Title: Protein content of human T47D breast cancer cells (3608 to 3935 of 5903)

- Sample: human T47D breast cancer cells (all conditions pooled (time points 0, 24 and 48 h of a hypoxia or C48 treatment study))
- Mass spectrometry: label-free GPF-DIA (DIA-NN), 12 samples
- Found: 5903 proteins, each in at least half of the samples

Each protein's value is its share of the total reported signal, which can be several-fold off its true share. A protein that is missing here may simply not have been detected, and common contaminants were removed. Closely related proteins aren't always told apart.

- PHAF1 – Phagosome assembly factor 1 | 27 ppm
- POU2F1 – POU domain, class 2, transcription factor 1 | 27 ppm
- GMDS – GDP-mannose 4,6 dehydratase | 27 ppm
- CHAF1B – Chromatin assembly factor 1 subunit B | 27 ppm
- LRRFIP2 – Leucine-rich repeat flightless-interacting protein 2 | 27 ppm
- DCTD – Deoxycytidylate deaminase | 27 ppm
- ILKAP – Integrin-linked kinase-associated serine/threonine phosphatase 2C | 27 ppm
- MRPL20 – Large ribosomal subunit protein bL20m | 27 ppm
- CHEK2 – Serine/threonine-protein kinase Chk2 | 27 ppm
- POM121C – Nuclear envelope pore membrane protein POM 121C | 27 ppm
- POLR1F – DNA-directed RNA polymerase I subunit RPA43 | 27 ppm
- CNOT2 – CCR4-NOT transcription complex subunit 2 | 27 ppm
- KIFC1 – Kinesin-like protein KIFC1 | 27 ppm
- EFEMP1 – EGF-containing fibulin-like extracellular matrix protein 1 | 27 ppm
- SMG8 – Nonsense-mediated mRNA decay factor SMG8 | 27 ppm
- NOL10 – Nucleolar protein 10 | 27 ppm
- MYH11 – Myosin-11 | 27 ppm
- RBP7 – Retinoid-binding protein 7 | 27 ppm
- POMP – Proteasome maturation protein | 27 ppm
- C19orf25 – UPF0449 protein C19orf25 | 27 ppm
- VPS53 – Vacuolar protein sorting-associated protein 53 homolog | 27 ppm
- SLK – STE20-like serine/threonine-protein kinase | 27 ppm
- MTMR14 – Phosphatidylinositol-3,5-bisphosphate 3-phosphatase MTMR14 | 27 ppm
- TEAD3 – Transcriptional enhancer factor TEF-5 | 27 ppm
- SPAG5 – Sperm-associated antigen 5 | 27 ppm
- SIRT5 – NAD-dependent protein deacylase sirtuin-5, mitochondrial | 27 ppm
- OXSM – 3-oxoacyl-[acyl-carrier-protein] synthase, mitochondrial | 27 ppm
- SIGIRR – Single Ig IL-1-related receptor | 27 ppm
- YIPF6 – Protein YIPF6 | 27 ppm
- HPF1 – Histone PARylation factor 1 | 27 ppm
- CADM1 – Cell adhesion molecule 1 | 27 ppm
- ENDOG – Endonuclease G, mitochondrial | 27 ppm
- UBE2G1 – Ubiquitin-conjugating enzyme E2 G1 | 27 ppm
- FAM111B – Serine protease FAM111B | 27 ppm
- XPC – DNA repair protein complementing XP-C cells | 27 ppm
- LAMB1 – Laminin subunit beta-1 | 27 ppm
- TBC1D9B – TBC1 domain family member 9B | 27 ppm
- ZNF830 – Zinc finger protein 830 | 27 ppm
- MT-ND5 – NADH-ubiquinone oxidoreductase chain 5 | 27 ppm
- SNRNP27 – U4/U6.U5 small nuclear ribonucleoprotein 27 kDa protein | 27 ppm
- MRGBP – MRG/MORF4L-binding protein | 27 ppm
- MLPH – Melanophilin | 27 ppm
- BCL9L – B-cell CLL/lymphoma 9-like protein | 27 ppm
- INTS8 – Integrator complex subunit 8 | 27 ppm
- KIAA1217 – Sickle tail protein homolog | 27 ppm
- TMEM30A – Cell cycle control protein 50A | 27 ppm
- GRPEL2 – GrpE protein homolog 2, mitochondrial | 27 ppm
- MFN2 – Mitofusin-2 | 27 ppm
- THBS1 – Thrombospondin-1 | 27 ppm
- AMPD2 – AMP deaminase 2 | 27 ppm
- SRGAP2 – SLIT-ROBO Rho GTPase-activating protein 2 | 27 ppm
- BMS1 – Ribosome biogenesis protein BMS1 homolog | 27 ppm
- KCTD6 – BTB/POZ domain-containing protein KCTD6 | 27 ppm
- MED27 – Mediator of RNA polymerase II transcription subunit 27 | 27 ppm
- RETSAT – All-trans-retinol 13,14-reductase | 26 ppm
- HMCES – Abasic site processing protein HMCES | 26 ppm
- PIK3C3 – Phosphatidylinositol 3-kinase catalytic subunit type 3 | 26 ppm
- COQ9 – Ubiquinone biosynthesis protein COQ9, mitochondrial | 26 ppm
- TBC1D17 – TBC1 domain family member 17 | 26 ppm
- SNX30 – Sorting nexin-30 | 26 ppm
- NDE1 – Nuclear distribution protein nudE homolog 1 | 26 ppm
- MARCHF5 – E3 ubiquitin-protein ligase MARCHF5 | 26 ppm
- IMPDH1 – Inosine-5'-monophosphate dehydrogenase 1 | 26 ppm
- NBAS – NBAS subunit of NRZ tethering complex | 26 ppm
- RPP25L – Ribonuclease P protein subunit p25-like protein | 26 ppm
- LCLAT1 – Lysocardiolipin acyltransferase 1 | 26 ppm
- CCDC93 – Coiled-coil domain-containing protein 93 | 26 ppm
- BRCC3 – Lys-63-specific deubiquitinase BRCC36 | 26 ppm
- RNASEH2C – Ribonuclease H2 subunit C | 26 ppm
- CCZ1B/CCZ1 – Vacuolar fusion protein CCZ1 homolog B | 26 ppm
- DIPK2A – Divergent protein kinase domain 2A | 26 ppm
- COMMD10 – COMM domain-containing protein 10 | 26 ppm
- FASTKD5 – FAST kinase domain-containing protein 5, mitochondrial | 26 ppm
- DUS2 – tRNA-dihydrouridine(20) synthase [NAD(P)+]-like | 26 ppm
- ABR – Active breakpoint cluster region-related protein | 26 ppm
- BUD31 – Protein BUD31 homolog | 26 ppm
- POLR3C – DNA-directed RNA polymerase III subunit RPC3 | 26 ppm
- CBR4 – 3-oxoacyl-[acyl-carrier-protein] reductase | 26 ppm
- COG3 – Conserved oligomeric Golgi complex subunit 3 | 26 ppm
- ATG4B – Cysteine protease ATG4B | 26 ppm
- SEPTIN10 – Septin-10 | 26 ppm
- UTP15 – U3 small nucleolar RNA-associated protein 15 homolog | 26 ppm
- PEX14 – Peroxisomal membrane protein PEX14 | 26 ppm
- CGGBP1 – CGG triplet repeat-binding protein 1 | 26 ppm
- ELP4 – Elongator complex protein 4 | 26 ppm
- ETFDH – Electron transfer flavoprotein-ubiquinone oxidoreductase, mitochondrial | 26 ppm
- GUSB – Beta-glucuronidase | 26 ppm
- CBR3 – Carbonyl reductase [NADPH] 3 | 26 ppm
- EIF2AK4 – eIF-2-alpha kinase GCN2 | 26 ppm
- SCAMP2 – Secretory carrier-associated membrane protein 2 | 26 ppm
- ARAP1 – Arf-GAP with Rho-GAP domain, ANK repeat and PH domain-containing protein 1 | 26 ppm
- WDR37 – WD repeat-containing protein 37 | 26 ppm
- AKT2 – RAC-beta serine/threonine-protein kinase | 26 ppm
- DPAGT1 – UDP-N-acetylglucosamine--dolichyl-phosphate N-acetylglucosaminephosphotransferase | 26 ppm
- TBCEL – Tubulin-specific chaperone cofactor E-like protein | 26 ppm
- CDC27 – Cell division cycle protein 27 homolog | 26 ppm
- LIN28A – Protein lin-28 homolog A | 26 ppm
- DNAJC17 – DnaJ homolog subfamily C member 17 | 26 ppm
- ALG2 – Alpha-1,3/1,6-mannosyltransferase ALG2 | 26 ppm
- NECTIN1 – Nectin-1 | 26 ppm
- RUFY2 – RUN and FYVE domain-containing protein 2 | 26 ppm
- GCHFR – GTP cyclohydrolase 1 feedback regulatory protein | 26 ppm
- ACAD8 – Isobutyryl-CoA dehydrogenase, mitochondrial | 26 ppm
- ARFIP2 – Arfaptin-2 | 26 ppm
- SLC12A4 – Solute carrier family 12 member 4 | 26 ppm
- PDE6D – Retinal rod rhodopsin-sensitive cGMP 3',5'-cyclic phosphodiesterase subunit delta | 26 ppm
- PDCD2 – Programmed cell death protein 2 | 26 ppm
- GET1 – Guided entry of tail-anchored proteins factor 1 | 26 ppm
- MAP2K3 – Dual specificity mitogen-activated protein kinase kinase 3 | 26 ppm
- PHPT1 – 14 kDa phosphohistidine phosphatase | 26 ppm
- EDEM3 – ER degradation-enhancing alpha-mannosidase-like protein 3 | 26 ppm
- RBM42 – RNA-binding protein 42 | 26 ppm
- GCC1 – GRIP and coiled-coil domain-containing protein 1 | 26 ppm
- AGRN – Agrin | 26 ppm
- MBNL1 – Muscleblind-like protein 1 | 26 ppm
- YY1 – Transcriptional repressor protein YY1 | 26 ppm
- FBXL6 – F-box/LRR-repeat protein 6 | 26 ppm
- GOLIM4 – Golgi integral membrane protein 4 | 26 ppm
- MRFAP1 – MORF4 family-associated protein 1 | 26 ppm
- LLGL1 – Lethal(2) giant larvae protein homolog 1 | 26 ppm
- CCNB2 – G2/mitotic-specific cyclin-B2 | 26 ppm
- DPH1 – 2-(3-amino-3-carboxypropyl)histidine synthase subunit 1 | 26 ppm
- SLC12A2 – Solute carrier family 12 member 2 | 26 ppm
- STEAP3 – Metalloreductase STEAP3 | 26 ppm
- ASCC1 – Activating signal cointegrator 1 complex subunit 1 | 26 ppm
- BAIAP2L1 – BAR/IMD domain-containing adapter protein 2-like 1 | 26 ppm
- SLC4A7 – Sodium bicarbonate cotransporter 3 | 26 ppm
- DPH5 – Diphthine methyl ester synthase | 26 ppm
- GK – Glycerol kinase | 26 ppm
- CDC40 – Pre-mRNA-processing factor 17 | 26 ppm
- DEGS1 – Sphingolipid delta(4)-desaturase DES1 | 26 ppm
- METAP1 – Methionine aminopeptidase 1 | 26 ppm
- TOM1 – Target of Myb1 membrane trafficking protein | 26 ppm
- RXRB – Retinoic acid receptor RXR-beta | 26 ppm
- PMF1 – Polyamine-modulated factor 1 | 26 ppm
- TTC39C – Tetratricopeptide repeat protein 39C | 26 ppm
- MGME1 – Mitochondrial genome maintenance exonuclease 1 | 26 ppm
- ELOA – Elongin-A | 26 ppm
- DHRS7B – Dehydrogenase/reductase SDR family member 7B | 26 ppm
- ATP13A3 – Polyamine-transporting ATPase 13A3 | 26 ppm
- SAP30BP – SAP30-binding protein | 26 ppm
- MYO5B – Unconventional myosin-Vb | 26 ppm
- NCAPG2 – Condensin-2 complex subunit G2 | 26 ppm
- FARP1 – FERM, ARHGEF and pleckstrin domain-containing protein 1 | 26 ppm
- TMF1 – TATA element modulatory factor | 25 ppm
- LRWD1 – Leucine-rich repeat and WD repeat-containing protein 1 | 25 ppm
- APLP2 – Amyloid beta precursor like protein 2 | 25 ppm
- AKT1 – RAC-alpha serine/threonine-protein kinase | 25 ppm
- COQ8A – Atypical kinase COQ8A, mitochondrial | 25 ppm
- NFKBIB – NF-kappa-B inhibitor beta | 25 ppm
- JAK1 – Tyrosine-protein kinase JAK1 | 25 ppm
- TCEA3 – Transcription elongation factor A protein 3 | 25 ppm
- WIZ – Protein Wiz | 25 ppm
- STAM2 – Signal transducing adapter molecule 2 | 25 ppm
- AATF – Protein AATF | 25 ppm
- ZNF326 – DBIRD complex subunit ZNF326 | 25 ppm
- RAI14 – Ankycorbin | 25 ppm
- ZC3H4 – Zinc finger CCCH domain-containing protein 4 | 25 ppm
- SDF4 – 45 kDa calcium-binding protein | 25 ppm
- C1orf122 – Uncharacterized protein C1orf122 | 25 ppm
- FAM83D – Protein FAM83D | 25 ppm
- SYNGR1 – Synaptogyrin-1 | 25 ppm
- ADAM9 – Disintegrin and metalloproteinase domain-containing protein 9 | 25 ppm
- EPN3 – Epsin-3 | 25 ppm
- KLC4 – Kinesin light chain 4 | 25 ppm
- PEX1 – Peroxisomal ATPase PEX1 | 25 ppm
- TRIM26 – Tripartite motif-containing protein 26 | 25 ppm
- NAA20 – N-alpha-acetyltransferase 20 | 25 ppm
- NLRX1 – NLR family member X1 | 25 ppm
- CCNY – Cyclin-Y | 25 ppm
- SGSM3 – Small G protein signaling modulator 3 | 25 ppm
- QTRT2 – Queuine tRNA-ribosyltransferase accessory subunit 2 | 25 ppm
- HMG20A – High mobility group protein 20A | 25 ppm
- ABCB6 – ATP-binding cassette sub-family B member 6 | 25 ppm
- IKBKB – Inhibitor of nuclear factor kappa-B kinase subunit beta | 25 ppm
- KMT2A – Histone-lysine N-methyltransferase 2A | 25 ppm
- FBXW9 – F-box/WD repeat-containing protein 9 | 25 ppm
- UBE3C – Ubiquitin-protein ligase E3C | 25 ppm
- AURKB – Aurora kinase B | 25 ppm
- REEP3 – Receptor expression-enhancing protein 3 | 25 ppm
- SMAD5 – Mothers against decapentaplegic homolog 5 | 25 ppm
- ANKRD28 – Serine/threonine-protein phosphatase 6 regulatory ankyrin repeat subunit A | 25 ppm
- PPP1R8 – Nuclear inhibitor of protein phosphatase 1 | 25 ppm
- PPIP5K1 – Inositol hexakisphosphate and diphosphoinositol-pentakisphosphate kinase 1 | 25 ppm
- ERLEC1 – Endoplasmic reticulum lectin 1 | 25 ppm
- PALS1 – Protein PALS1 | 25 ppm
- TMA16 – Translation machinery-associated protein 16 | 25 ppm
- EIPR1 – EARP and GARP complex-interacting protein 1 | 25 ppm
- CEP55 – Centrosomal protein of 55 kDa | 25 ppm
- POLR3D – DNA-directed RNA polymerase III subunit RPC4 | 25 ppm
- HPCAL1 – Hippocalcin-like protein 1 | 25 ppm
- TRPM4 – Transient receptor potential cation channel subfamily M member 4 | 25 ppm
- WDR5 – WD repeat-containing protein 5 | 25 ppm
- POLR3A – DNA-directed RNA polymerase III subunit RPC1 | 25 ppm
- COA4 – Cytochrome c oxidase assembly factor 4 homolog, mitochondrial | 25 ppm
- FNTB – Protein farnesyltransferase subunit beta | 25 ppm
- SLC44A1 – Choline transporter-like protein 1 | 25 ppm
- RALGAPA1 – Ral GTPase-activating protein subunit alpha-1 | 25 ppm
- OXNAD1 – Oxidoreductase NAD-binding domain-containing protein 1 | 25 ppm
- ATP5F1E/ATP5F1EP2 – ATP synthase F(1) complex subunit epsilon, mitochondrial | 25 ppm
- ELP5 – Elongator complex protein 5 | 25 ppm
- MST1R – Macrophage-stimulating protein receptor | 25 ppm
- FCHO2 – F-BAR domain only protein 2 | 25 ppm
- VPS41 – Vacuolar protein sorting-associated protein 41 homolog | 25 ppm
- SCARB2 – Lysosome membrane protein 2 | 25 ppm
- MYO18A – Unconventional myosin-XVIIIa | 25 ppm
- CUTC – Copper homeostasis protein cutC homolog | 25 ppm
- AGPAT3 – 1-acyl-sn-glycerol-3-phosphate acyltransferase gamma | 25 ppm
- MAP6D1 – MAP6 domain-containing protein 1 | 25 ppm
- KDM5B – Lysine-specific demethylase 5B | 24 ppm
- CIAO3 – Cytosolic iron-sulfur assembly component 3 | 24 ppm
- DAAM1 – Disheveled-associated activator of morphogenesis 1 | 24 ppm
- MAGED1 – Melanoma-associated antigen D1 | 24 ppm
- TPBG – Trophoblast glycoprotein | 24 ppm
- DNTTIP2 – Deoxynucleotidyltransferase terminal-interacting protein 2 | 24 ppm
- THAP11 – THAP domain-containing protein 11 | 24 ppm
- OSBPL9 – Oxysterol-binding protein-related protein 9 | 24 ppm
- UBXN6 – UBX domain-containing protein 6 | 24 ppm
- DCAF1 – DDB1- and CUL4-associated factor 1 | 24 ppm
- INPPL1 – Phosphatidylinositol 3,4,5-trisphosphate 5-phosphatase 2 | 24 ppm
- MEN1 – Menin | 24 ppm
- DAXX – Death domain-associated protein 6 | 24 ppm
- TEFM – Transcription elongation factor, mitochondrial | 24 ppm
- IPO13 – Importin-13 | 24 ppm
- TSC2 – Tuberin | 24 ppm
- RPS6KA4 – Ribosomal protein S6 kinase alpha-4 | 24 ppm
- GOLPH3L – Golgi phosphoprotein 3-like | 24 ppm
- CWC27 – Spliceosome-associated protein CWC27 homolog | 24 ppm
- GNPDA2 – Glucosamine-6-phosphate deaminase 2 | 24 ppm
- BLOC1S1 – Biogenesis of lysosome-related organelles complex 1 subunit 1 | 24 ppm
- COIL – Coilin | 24 ppm
- HEBP1 – Heme-binding protein 1 | 24 ppm
- LDAH – Lipid droplet-associated hydrolase | 24 ppm
- INTS7 – Integrator complex subunit 7 | 24 ppm
- ANAPC1 – Anaphase-promoting complex subunit 1 | 24 ppm
- APOOL – MICOS complex subunit MIC27 | 24 ppm
- COX11 – Cytochrome c oxidase assembly protein COX11, mitochondrial | 24 ppm
- CHAMP1 – Chromosome alignment-maintaining phosphoprotein 1 | 24 ppm
- DLG5 – Disks large homolog 5 | 24 ppm
- RWDD4 – RWD domain-containing protein 4 | 24 ppm
- ERCC2 – General transcription and DNA repair factor IIH helicase subunit XPD | 24 ppm
- CUEDC2 – CUE domain-containing protein 2 | 24 ppm
- ZNF385A – Zinc finger protein 385A | 24 ppm
- PLK1 – Serine/threonine-protein kinase PLK1 | 24 ppm
- DNAJB2 – DnaJ homolog subfamily B member 2 | 24 ppm
- ARHGAP4 – Rho GTPase-activating protein 4 | 24 ppm
- BCAR3 – Breast cancer anti-estrogen resistance protein 3 | 24 ppm
- VAV2 – Guanine nucleotide exchange factor VAV2 | 24 ppm
- B3GALT6 – Beta-1,3-galactosyltransferase 6 | 24 ppm
- METTL14 – N(6)-adenosine-methyltransferase non-catalytic subunit METTL14 | 24 ppm
- CDC6 – Cell division control protein 6 homolog | 24 ppm
- NOL6 – Nucleolar protein 6 | 24 ppm
- SETD7 – Histone-lysine N-methyltransferase SETD7 | 24 ppm
- NUB1 – NEDD8 ultimate buster 1 | 24 ppm
- FUCA1 – Tissue alpha-L-fucosidase | 24 ppm
- RAMAC – RNA guanine-N7 methyltransferase activating subunit | 24 ppm
- DDX10 – Probable ATP-dependent RNA helicase DDX10 | 24 ppm
- VPS8 – Vacuolar protein sorting-associated protein 8 homolog | 24 ppm
- ENPP1 – Ectonucleotide pyrophosphatase/phosphodiesterase family member 1 | 24 ppm
- DECR2 – Peroxisomal 2,4-dienoyl-CoA reductase [(3E)-enoyl-CoA-producing] | 24 ppm
- TIA1 – Cytotoxic granule associated RNA binding protein TIA1 | 24 ppm
- CBL – E3 ubiquitin-protein ligase CBL | 24 ppm
- VKORC1 – Vitamin K epoxide reductase complex subunit 1 | 24 ppm
- TBK1 – Serine/threonine-protein kinase TBK1 | 24 ppm
- KAT8 – Histone acetyltransferase KAT8 | 24 ppm
- CCDC97 – Coiled-coil domain-containing protein 97 | 24 ppm
- CDC16 – Cell division cycle protein 16 homolog | 24 ppm
- GPRC5C – G-protein coupled receptor family C group 5 member C | 24 ppm
- DCAKD – Dephospho-CoA kinase domain-containing protein | 24 ppm
- ATXN3 – Ataxin-3 | 24 ppm
- TCEAL4 – Transcription elongation factor A protein-like 4 | 24 ppm
- ROCK2 – Rho-associated protein kinase 2 | 24 ppm
- DTNA – Dystrobrevin alpha | 24 ppm
- TUBGCP3 – Gamma-tubulin complex component 3 | 24 ppm
- DAB2IP – Disabled homolog 2-interacting protein | 24 ppm
- DDX31 – ATP-dependent DNA helicase DDX31 | 24 ppm
- MRPS18C – Small ribosomal subunit protein bS18m | 24 ppm
- WIPF2 – WAS/WASL-interacting protein family member 2 | 24 ppm
- ERAP1 – Endoplasmic reticulum aminopeptidase 1 | 24 ppm
- ECT2 – Protein ECT2 | 24 ppm
- EPHB3 – Ephrin type-B receptor 3 | 24 ppm
- RBMS2 – RNA-binding motif, single-stranded-interacting protein 2 | 24 ppm
- AKAP17A – A-kinase anchor protein 17A | 24 ppm
- UQCRH – Cytochrome b-c1 complex subunit 6, mitochondrial | 23 ppm
- DPF2 – Zinc finger protein ubi-d4 | 23 ppm
- KAT7 – Histone acetyltransferase KAT7 | 23 ppm
- UBL7 – Ubiquitin-like protein 7 | 23 ppm
- SMIM7 – Small integral membrane protein 7 | 23 ppm
- NUDT2 – Bis(5'-nucleosyl)-tetraphosphatase [asymmetrical] | 23 ppm
- SNX4 – Sorting nexin-4 | 23 ppm
- MED16 – Mediator of RNA polymerase II transcription subunit 16 | 23 ppm
- ABCC1 – Multidrug resistance-associated protein 1 | 23 ppm
- PDLIM7 – PDZ and LIM domain protein 7 | 23 ppm
- RIPK2 – Receptor-interacting serine/threonine-protein kinase 2 | 23 ppm
- CAMSAP3 – Calmodulin-regulated spectrin-associated protein 3 | 23 ppm
- NADSYN1 – Glutamine-dependent NAD(+) synthetase | 23 ppm
- NEBL – Nebulette | 23 ppm
- MBLAC2 – Acyl-coenzyme A thioesterase MBLAC2 | 23 ppm
- LYRM4 – LYR motif-containing protein 4 | 23 ppm
- CENPE – Centromere-associated protein E | 23 ppm
- PRPF39 – Pre-mRNA-processing factor 39 | 23 ppm
- SLC30A9 – Proton-coupled zinc antiporter SLC30A9, mitochondrial | 23 ppm
- SLC25A33 – Solute carrier family 25 member 33 | 23 ppm
- RIOX2 – Ribosomal oxygenase 2 | 23 ppm
- PPIP5K2 – Inositol hexakisphosphate and diphosphoinositol-pentakisphosphate kinase 2 | 23 ppm
- CENPF – Centromere protein F | 23 ppm
- ALG9 – Alpha-1,2-mannosyltransferase ALG9 | 23 ppm
- PRLR – Prolactin receptor | 23 ppm
- VAMP7 – Vesicle-associated membrane protein 7 | 23 ppm
- TMEM63B – Mechanosensitive cation channel TMEM63B | 23 ppm
- PML – Protein PML | 23 ppm
- GATB – Glutamyl-tRNA(Gln) amidotransferase subunit B, mitochondrial | 23 ppm
- DOCK7 – Dedicator of cytokinesis protein 7 | 23 ppm
- SPDL1 – Protein Spindly | 23 ppm
- SLC35C1 – GDP-fucose transporter 1 | 23 ppm
- PPP1R3D – Protein phosphatase 1 regulatory subunit 3D | 23 ppm
- PHF23 – PHD finger protein 23 | 23 ppm
- SLC25A32 – Solute carrier family 25 member 32 | 23 ppm
- MYO1E – Unconventional myosin-Ie | 23 ppm
- BAZ2A – Bromodomain adjacent to zinc finger domain protein 2A | 23 ppm
- SIRT6 – NAD-dependent protein deacylase sirtuin-6 | 23 ppm
- RNF213 – E3 ubiquitin-protein ligase RNF213 | 23 ppm
- MLST8 – Target of rapamycin complex subunit LST8 | 23 ppm
- CFL2 – Cofilin-2 | 23 ppm
- PADI3 – Protein-arginine deiminase type-3 | 23 ppm
- GPS2 – G protein pathway suppressor 2 | 23 ppm
- LDHD – Probable D-lactate dehydrogenase, mitochondrial | 23 ppm
- FAM118B – Protein FAM118B | 23 ppm